esxA 6 kDa early secretory antigenic target, Mycobacterium tuberculosis

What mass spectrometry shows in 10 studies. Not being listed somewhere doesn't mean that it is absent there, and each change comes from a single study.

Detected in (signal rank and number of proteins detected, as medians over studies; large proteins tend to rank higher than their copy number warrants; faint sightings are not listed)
• cultured cells [rank 360 of 2100 (9 studies, middle half 95 to 800)]

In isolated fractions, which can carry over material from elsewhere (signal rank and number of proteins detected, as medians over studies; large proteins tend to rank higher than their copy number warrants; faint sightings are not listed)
• cultured cells, culture medium [rank 14 of 730 (1 study)]

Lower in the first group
• zinc-limited vs zinc-replete medium — Mycobacterium tuberculosis H37Rv cultures in Sauton's medium — 3.9-fold (n=3)